Title: Exosome complex component RRP4 homolog (exos-2), Caenorhabditis elegans

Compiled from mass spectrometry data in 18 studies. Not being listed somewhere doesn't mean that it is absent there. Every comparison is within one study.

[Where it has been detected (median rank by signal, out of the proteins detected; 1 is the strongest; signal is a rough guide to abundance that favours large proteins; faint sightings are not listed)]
gonad; rank 1400 of 2500 (1 study)
L4 larva; rank 2400 of 6000 (1 study)
whole animal; rank 2300 of 5000 (3 studies, 2100 to 2500)
young adult; rank 2300 of 5200 (2 studies, 1400 to 3300)
whole body; rank 2500 of 5200 (6 studies, 1600 to 3000)
larva; rank 2100 of 3300 (1 study)
whole organism; rank 2700 of 4500 (3 studies, 2200 to 2800)

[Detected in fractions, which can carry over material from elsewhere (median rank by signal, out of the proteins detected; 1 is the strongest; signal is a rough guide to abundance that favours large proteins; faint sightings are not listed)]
whole-animal lysate, insoluble fraction; rank 580 of 2700 (1 study)
whole-animal lysate, soluble fraction; rank 950 of 4000 (1 study)

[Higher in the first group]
ncl-1 RNAi vs control RNAi at adult day 2, in whole adult Caenorhabditis elegans worms fed E. coli HT115: 1.6x (n=5)
ncl-1 RNAi vs control RNAi at adult day 6, in whole adult Caenorhabditis elegans worms fed E. coli HT115: 1.7x (n=5)
vhl-1(ok161) mutant vs wild type, in young adult Caenorhabditis elegans worms: 4.4x (n=3)

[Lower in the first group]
added Hsp17 vs no added chaperone, in soluble fraction of lysate from non-synchronized hsp-17 deletion Caenorhabditis elegans heated at 37 °C: 2.6x (n=4)
added Sip1 vs no added chaperone, in soluble fraction of lysate from non-synchronized hsp-17 deletion Caenorhabditis elegans heated at 37 °C: 2.2x (n=4)

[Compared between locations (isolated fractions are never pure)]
gonad vs intestine, single-worm tissue, in Caenorhabditis elegans: 6.6x higher (n=6)
gonad vs intestine, tissue pooled from five worms, in Caenorhabditis elegans: 1.9x higher (n=4)